**Proteome of resting human macrophages derived from induced pluripotent stem cells (1 to 213 of 2990)**

Human induced pluripotent stem cells were turned into monocyte-like cells through embryoid bodies cultured with IL-3 and M-CSF. These cells were then matured into adherent macrophages with M-CSF for a week, in serum-free medium. The resting (M0) cells received no further stimulus and serve as the baseline from which pro- and anti-inflammatory states are induced.

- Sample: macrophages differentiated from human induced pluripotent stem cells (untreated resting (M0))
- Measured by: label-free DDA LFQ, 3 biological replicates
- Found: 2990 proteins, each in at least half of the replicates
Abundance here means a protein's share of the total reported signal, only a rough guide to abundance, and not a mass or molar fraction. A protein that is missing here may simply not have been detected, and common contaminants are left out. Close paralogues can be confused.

1. Actin, cytoplasmic 1 (ACTB)	72000 ppm
2. Vimentin (VIM)	53000 ppm
3. Plastin-2 (LCP1)	12000 ppm
4. Filamin-A (FLNA)	12000 ppm
5. Pyruvate kinase PKM (PKM)	11000 ppm
6. Myosin-9 (MYH9)	9700 ppm
7. Gelsolin (GSN)	9400 ppm
8. Annexin A2 (ANXA2/ANXA2P2)	9200 ppm
9. Alpha-enolase (ENO1)	8800 ppm
10. Cathepsin D (CTSD)	8700 ppm
11. Heat shock protein HSP 90-beta (HSP90AB1)	8600 ppm
12. Elongation factor 1-alpha 1 (EEF1A1/EEF1A1P5)	8400 ppm
13. Histone H4 (H4C1)	8300 ppm
14. Histone H2B type 1-M (H2BC14/H2BC15/H2BC9/…)	8200 ppm
15. Tubulin alpha-1B chain (TUBA1B/TUBA4A)	7900 ppm
16. Fatty acid-binding protein 5 (FABP5)	7200 ppm
17. Glyceraldehyde-3-phosphate dehydrogenase (GAPDH)	7100 ppm
18. Annexin A5 (ANXA5)	6700 ppm
19. Phosphoglycerate kinase 1 (PGK1)	6600 ppm
20. Cofilin-1 (CFL1)	6500 ppm
21. ATP synthase F(1) complex subunit beta, mitochondrial (ATP5F1B)	6400 ppm
22. Heat shock cognate 71 kDa protein (HSPA8)	5900 ppm
23. ATP synthase F(1) complex subunit alpha, mitochondrial (ATP5F1A)	5600 ppm
24. Fructose-bisphosphate aldolase A (ALDOA)	5500 ppm
25. Histone H3-7 (H3-7)	5400 ppm
26. Endoplasmin (HSP90B1)	5400 ppm
27. Endoplasmic reticulum chaperone BiP (HSPA5)	5300 ppm
28. Moesin (MSN)	5200 ppm
29. Calreticulin (CALR)	4900 ppm
30. Talin-1 (TLN1)	4900 ppm
31. Tubulin beta-4B chain (TUBB4B)	4800 ppm
32. Ubiquitin-ribosomal protein eS31 fusion protein (RPS27A)	4800 ppm
33. Tropomyosin alpha-3 chain (TPM3)	4800 ppm
34. Peroxiredoxin-1 (PRDX1)	4700 ppm
35. Peptidyl-prolyl cis-trans isomerase A (PPIA)	4600 ppm
36. Cathepsin B (CTSB)	4400 ppm
37. 60 kDa heat shock protein, mitochondrial (HSPD1)	4200 ppm
38. Plectin (PLEC)	4200 ppm
39. Histone H2AX (H2AX/H2AC1)	4100 ppm
40. Profilin-1 (PFN1)	4000 ppm
41. Adenylyl cyclase-associated protein 1 (CAP1)	3800 ppm
42. Clathrin heavy chain 1 (CLTC)	3800 ppm
43. Ras GTPase-activating-like protein IQGAP1 (IQGAP1)	3700 ppm
44. Alpha-actinin-1 (ACTN1)	3600 ppm
45. Heat shock protein HSP 90-alpha (HSP90AA1)	3500 ppm
46. Elongation factor 2 (EEF2)	3300 ppm
47. 14-3-3 protein epsilon (YWHAE)	3300 ppm
48. Protein disulfide-isomerase (P4HB)	3000 ppm
49. Triosephosphate isomerase (TPI1)	3000 ppm
50. Beta-hexosaminidase subunit beta (HEXB)	2900 ppm
51. 14-3-3 protein zeta/delta (YWHAZ)	2900 ppm
52. Prelamin-A/C (LMNA)	2800 ppm
53. Superoxide dismutase [Mn], mitochondrial (SOD2)	2800 ppm
54. Neuroblast differentiation-associated protein AHNAK (AHNAK)	2700 ppm
55. ADP/ATP translocase 3 (SLC25A6)	2600 ppm
56. Deoxynucleoside triphosphate triphosphohydrolase SAMHD1 (SAMHD1)	2500 ppm
57. Tubulin beta chain (TUBB)	2500 ppm
58. Stress-70 protein, mitochondrial (HSPA9)	2500 ppm
59. Transitional endoplasmic reticulum ATPase (VCP)	2400 ppm
60. Integrin beta-2 (ITGB2)	2400 ppm
61. LIM and SH3 domain protein 1 (LASP1)	2400 ppm
62. Isocitrate dehydrogenase [NADP] cytoplasmic (IDH1)	2400 ppm
63. Protein disulfide-isomerase A3 (PDIA3)	2400 ppm
64. Actin-related protein 2/3 complex subunit 2 (ARPC2)	2400 ppm
65. Macrophage-capping protein (CAPG)	2400 ppm
66. Eukaryotic initiation factor 4A-I (EIF4A1)	2400 ppm
67. Fermitin family homolog 3 (FERMT3)	2400 ppm
68. Chloride intracellular channel protein 1 (CLIC1)	2300 ppm
69. Sulfide:quinone oxidoreductase, mitochondrial (SQOR)	2300 ppm
70. WD repeat-containing protein 1 (WDR1)	2300 ppm
71. Lysosomal acid lipase/cholesteryl ester hydrolase (LIPA)	2200 ppm
72. Histone H1.2 (H1-2)	2200 ppm
73. Glutathione S-transferase omega-1 (GSTO1)	2200 ppm
74. Lymphocyte-specific protein 1 (LSP1)	2200 ppm
75. L-lactate dehydrogenase B chain (LDHB)	2200 ppm
76. Calnexin (CANX)	2100 ppm
77. Fatty acid-binding protein, adipocyte (FABP4)	2100 ppm
78. Glucose-6-phosphate 1-dehydrogenase (G6PD)	2100 ppm
79. L-lactate dehydrogenase A chain (LDHA)	2100 ppm
80. Histone H2A type 1-J (H2AC14/H2AC12/H2AC6/…)	2100 ppm
81. 6-phosphogluconate dehydrogenase, decarboxylating (PGD)	2100 ppm
82. Heat shock protein beta-1 (HSPB1)	2100 ppm
83. Ras-related protein Rab-7a (RAB7A)	2100 ppm
84. Non-selective voltage-gated ion channel VDAC1 (VDAC1)	2000 ppm
85. Heterogeneous nuclear ribonucleoproteins A2/B1 (HNRNPA2B1)	2000 ppm
86. Fascin (FSCN1)	2000 ppm
87. Dipeptidyl peptidase 1 (CTSC)	1900 ppm
88. Cystatin-B (CSTB)	1900 ppm
89. Galectin-1 (LGALS1)	1900 ppm
90. Coagulation factor XIII A chain (F13A1)	1900 ppm
91. Stress-induced-phosphoprotein 1 (STIP1)	1800 ppm
92. Actin-related protein 3 (ACTR3)	1800 ppm
93. Isocitrate dehydrogenase [NADP], mitochondrial (IDH2)	1800 ppm
94. Trifunctional enzyme subunit alpha, mitochondrial (HADHA)	1800 ppm
95. Rab GDP dissociation inhibitor beta (GDI2)	1800 ppm
96. Transketolase (TKT)	1800 ppm
97. Protein disulfide-isomerase A4 (PDIA4)	1800 ppm
98. Tissue alpha-L-fucosidase (FUCA1)	1700 ppm
99. Transaldolase (TALDO1)	1700 ppm
100. Malate dehydrogenase, mitochondrial (MDH2)	1700 ppm
101. Synaptic vesicle membrane protein VAT-1 homolog (VAT1)	1700 ppm
102. Heterogeneous nuclear ribonucleoprotein K (HNRNPK)	1700 ppm
103. Nucleophosmin (NPM1)	1700 ppm
104. Ganglioside GM2 activator (GM2A)	1700 ppm
105. Rho GDP-dissociation inhibitor 2 (ARHGDIB)	1700 ppm
106. Cytoplasmic dynein 1 heavy chain 1 (DYNC1H1)	1600 ppm
107. Glutamate dehydrogenase 1, mitochondrial (GLUD1/GLUD2)	1600 ppm
108. Ras GTPase-activating-like protein IQGAP2 (IQGAP2)	1600 ppm
109. Actin-related protein 2 (ACTR2)	1600 ppm
110. Histone H1.5 (H1-5)	1600 ppm
111. SH3 domain-binding glutamic acid-rich-like protein 3 (SH3BGRL3)	1600 ppm
112. B-cell receptor-associated protein 31 (BCAP31)	1600 ppm
113. Trifunctional enzyme subunit beta, mitochondrial (HADHB)	1500 ppm
114. Dihydropyrimidinase-related protein 2 (DPYSL2)	1500 ppm
115. Phosphoglycerate mutase 1 (PGAM1)	1500 ppm
116. Actin-related protein 2/3 complex subunit 4 (ARPC4)	1500 ppm
117. Cytosol aminopeptidase (LAP3)	1500 ppm
118. Rho GDP-dissociation inhibitor 1 (ARHGDIA)	1500 ppm
119. Lysosome membrane protein 2 (SCARB2)	1500 ppm
120. Nucleoside diphosphate kinase B (NME2)	1400 ppm
121. Malate dehydrogenase, cytoplasmic (MDH1)	1400 ppm
122. Transmembrane glycoprotein NMB (GPNMB)	1400 ppm
123. Cytosolic non-specific dipeptidase (CNDP2)	1400 ppm
124. ADP-ribosylation factor 1 (ARF1/ARF3)	1400 ppm
125. Alpha-actinin-4 (ACTN4)	1400 ppm
126. Glucose-6-phosphate isomerase (GPI)	1300 ppm
127. Nucleolin (NCL)	1300 ppm
128. CD9 antigen (CD9)	1300 ppm
129. Non-selective voltage-gated ion channel VDAC2 (VDAC2)	1300 ppm
130. Ras-related protein Rab-1A (RAB1A)	1300 ppm
131. Heterogeneous nuclear ribonucleoprotein M (HNRNPM)	1300 ppm
132. Guanine nucleotide-binding protein G(i) subunit alpha-2 (GNAI2)	1300 ppm
133. CD63 antigen (CD63)	1300 ppm
134. Coronin-1A (CORO1A)	1300 ppm
135. Peroxisomal multifunctional enzyme type 2 (HSD17B4)	1300 ppm
136. Myosin light polypeptide 6 (MYL6)	1300 ppm
137. Annexin A11 (ANXA11)	1300 ppm
138. Heterogeneous nuclear ribonucleoprotein U (HNRNPU)	1300 ppm
139. Protein disulfide-isomerase A6 (PDIA6)	1300 ppm
140. Glutathione reductase, mitochondrial (GSR)	1300 ppm
141. Reticulon-4 (RTN4)	1200 ppm
142. Glutamate--cysteine ligase catalytic subunit (GCLC)	1200 ppm
143. Actin-related protein 2/3 complex subunit 1A (A0A1W2PNV4)	1200 ppm
144. N-acetylglucosamine-6-sulfatase (GNS)	1200 ppm
145. Neutral alpha-glucosidase AB (GANAB)	1200 ppm
146. Calumenin (CALU)	1200 ppm
147. Exportin-2 (CSE1L)	1200 ppm
148. Coronin-1C (CORO1C)	1200 ppm
149. GTP-binding nuclear protein Ran (RAN)	1200 ppm
150. Peroxiredoxin-6 (PRDX6)	1100 ppm
151. Tropomyosin alpha-4 chain (TPM4)	1100 ppm
152. Elongation factor Tu, mitochondrial (TUFM)	1100 ppm
153. Heat shock 70 kDa protein 1B (HSPA1B/HSPA1A)	1100 ppm
154. Small ribosomal subunit protein uS3 (RPS3)	1100 ppm
155. Phosphatidylethanolamine-binding protein 1 (PEBP1)	1100 ppm
156. Fatty acid-binding protein, heart (FABP3)	1100 ppm
157. Twinfilin-2 (TWF2)	1100 ppm
158. Hematopoietic lineage cell-specific protein (HCLS1)	1100 ppm
159. F-actin-capping protein subunit beta (CAPZB)	1100 ppm
160. Ubiquitin-like modifier-activating enzyme 1 (UBA1)	1100 ppm
161. Annexin A1 (ANXA1)	1100 ppm
162. Ras-related protein Rap-1b (RAP1B/RAP1BL)	1100 ppm
163. Solute carrier family 25 member 3 (SLC25A3)	1100 ppm
164. T-complex protein 1 subunit theta (CCT8)	1100 ppm
165. Lysosomal alpha-mannosidase (MAN2B1)	1100 ppm
166. Dolichyl-diphosphooligosaccharide--protein glycosyltransferase subunit 1 (RPN1)	1000 ppm
167. Tyrosine-protein phosphatase non-receptor type 6 (PTPN6)	1000 ppm
168. Beta-hexosaminidase subunit alpha (HEXA)	1000 ppm
169. Prohibitin-2 (PHB2)	1000 ppm
170. Annexin A4 (ANXA4)	1000 ppm
171. Very long-chain specific acyl-CoA dehydrogenase, mitochondrial (ACADVL)	1000 ppm
172. Ribosome-binding protein 1 (RRBP1)	1000 ppm
173. Core histone macro-H2A.1 (MACROH2A1)	1000 ppm
174. Sodium/potassium-transporting ATPase subunit alpha-1 (ATP1A1)	1000 ppm
175. Elongation factor 1-gamma (EEF1G)	1000 ppm
176. Small ribosomal subunit protein uS4 (RPS9)	1000 ppm
177. Signal peptide peptidase (HM13)	990 ppm
178. Coactosin-like protein (COTL1)	990 ppm
179. Large ribosomal subunit protein eL8 (RPL7A)	990 ppm
180. Small ribosomal subunit protein eS1 (RPS3A)	980 ppm
181. 10 kDa heat shock protein, mitochondrial (HSPE1)	970 ppm
182. V-type proton ATPase catalytic subunit A (ATP6V1A)	970 ppm
183. Vacuolar protein sorting-associated protein 35 (VPS35)	940 ppm
184. Lysosome-associated membrane glycoprotein 1 (LAMP1)	940 ppm
185. Probable serine carboxypeptidase CPVL (CPVL)	940 ppm
186. Neutral cholesterol ester hydrolase 1 (NCEH1)	940 ppm
187. Large ribosomal subunit protein eL6 (RPL6)	930 ppm
188. Heterogeneous nuclear ribonucleoproteins C1/C2 (HNRNPC)	930 ppm
189. Large ribosomal subunit protein uL4 (RPL4)	930 ppm
190. Prohibitin 1 (PHB1)	930 ppm
191. Mitochondrial adenyl nucleotide antiporter SLC25A24 (SLC25A24)	910 ppm
192. Large ribosomal subunit protein uL3 (RPL3)	910 ppm
193. 14-3-3 protein gamma (YWHAG)	910 ppm
194. MICOS complex subunit MIC60 (IMMT)	910 ppm
195. Protein-glutamine gamma-glutamyltransferase 2 (TGM2)	900 ppm
196. Peptidyl-prolyl cis-trans isomerase B (PPIB)	900 ppm
197. Large ribosomal subunit protein uL30 (RPL7)	900 ppm
198. Zyxin (ZYX)	900 ppm
199. Hexokinase-1 (HK1)	900 ppm
200. AMP deaminase 3 (AMPD3)	900 ppm
201. Coronin-1B (CORO1B)	890 ppm
202. T-complex protein 1 subunit beta (CCT2)	890 ppm
203. Fatty acid synthase (FASN)	890 ppm
204. Small ribosomal subunit protein RACK1 (RACK1)	850 ppm
205. Lamin-B1 (LMNB1)	850 ppm
206. Cytochrome b-c1 complex subunit 2, mitochondrial (UQCRC2)	840 ppm
207. Annexin A6 (ANXA6)	840 ppm
208. Glutathione S-transferase P (GSTP1)	830 ppm
209. Ferritin light chain (FTL)	830 ppm
210. Heterogeneous nuclear ribonucleoprotein A1 (HNRNPA1/HNRNPA1L3/HNRNPA1L2)	830 ppm
211. Keratin, type II cytoskeletal 8 (KRT8)	830 ppm
212. Transferrin receptor protein 1 (TFRC)	820 ppm
213. Aconitate hydratase, mitochondrial (ACO2)	820 ppm

Cytoskeletal proteins lead the list: cytoplasmic actin, vimentin, the leukocyte actin-bundling protein L-plastin and filamin A. Lysosomal enzymes such as cathepsins D and B and beta-hexosaminidase also rank high, which fits a phagocytic cell with an active lysosomal system. Values are each protein's share of the total protein signal, not absolute amounts. The three replicates were all derived from one iPSC line from a single donor.